Title: A0A3Q7EUX7, DHFR domain-containing protein in Solanum lycopersicum

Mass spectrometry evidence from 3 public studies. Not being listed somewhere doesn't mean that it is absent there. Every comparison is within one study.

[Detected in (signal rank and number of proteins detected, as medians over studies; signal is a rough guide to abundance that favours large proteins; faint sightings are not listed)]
- stamen; #410 of 2100 (1 study)
- leaf; #1100 of 2100 (1 study)

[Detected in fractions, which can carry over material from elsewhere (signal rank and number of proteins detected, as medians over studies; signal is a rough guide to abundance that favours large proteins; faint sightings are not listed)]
- phloem exudate; #550 of 1900 (1 study)